Per- and polyfluoroalkyl substances in the blood plasma of breastfeeding mothers

Blood plasma was collected from mothers in a mother–infant cohort, and a panel of per- and polyfluoroalkyl substances (PFAS) was measured by targeted liquid chromatography–mass spectrometry. PFAS are persistent synthetic surfactants used in coatings, firefighting foams and water- and stain-repellent products. They build up in the body through food, water and dust, and long-chain forms persist in blood for years. The cohort was studied to see whether maternal PFAS exposure relates to the lipid makeup of breast milk.

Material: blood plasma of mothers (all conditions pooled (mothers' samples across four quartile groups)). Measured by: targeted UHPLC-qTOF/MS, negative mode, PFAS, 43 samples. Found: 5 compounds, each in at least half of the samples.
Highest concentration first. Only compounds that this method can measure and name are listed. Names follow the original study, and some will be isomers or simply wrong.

PFOS; PFOA; PFNA; PFDA; PFHxS.

Perfluorooctane sulfonate (PFOS) and perfluorooctanoic acid (PFOA) rank highest. These two long-chain legacy compounds are usually the dominant PFAS in human blood, and their slow elimination is part of the reason. Longer-chain carboxylates such as PFNA and PFDA and the shorter sulfonate PFHxS rank lower.